Uroporphyrinogen-III synthase (hemD), Staphylococcus aureus [A0A0H2XG56]

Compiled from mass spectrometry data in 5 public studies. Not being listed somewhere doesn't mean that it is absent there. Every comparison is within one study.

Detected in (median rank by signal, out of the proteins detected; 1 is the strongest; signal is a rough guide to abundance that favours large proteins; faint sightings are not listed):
cultured cells: rank 1200 of 1900 (2 studies, 1100 to 1200)

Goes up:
6 h vs 3 h of growth, in secreted proteins from Staphylococcus aureus USA300 LAC cultures grown in TSB: 2-fold (n=4)
growth in milk vs growth on bovine serum, in Staphylococcus aureus JE2 (MRSA) cultures grown on agar: 2.1-fold (n=5)

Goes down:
crizotinib (0.5x MIC, 1 h) vs untreated, in S. aureus Newman cultured in TSB: 2-fold (n=3)
crizotinib (0.5x MIC, 2 h) vs untreated, in S. aureus Newman cultured in TSB: 2.7-fold (n=3)
500 µM 2,2-dipyridyl (6 h) vs untreated, in Staphylococcus aureus USA300 LAC wild-type cells grown in TSB: 2.9-fold (n=3)
growth on bovine serum vs growth on BHI, in Staphylococcus aureus JE2 (MRSA) cultures grown on agar: 2-fold (n=5)